# Chlorocebus sabaeus TXNDC5 Thioredoxin domain containing 5

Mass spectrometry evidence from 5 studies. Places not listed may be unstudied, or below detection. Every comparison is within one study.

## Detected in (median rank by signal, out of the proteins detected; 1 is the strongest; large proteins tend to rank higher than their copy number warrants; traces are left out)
COS-7 cells | #590 of 7900 (1 study)
Vero E6 cells (Chlorocebus sabaeus with Severe acute respiratory syndrome coronavirus 2) | #530 of 4300 (4 studies, 340 to 1000)
Vero E6 cells | #710 of 5100 (2 studies, 320 to 1100)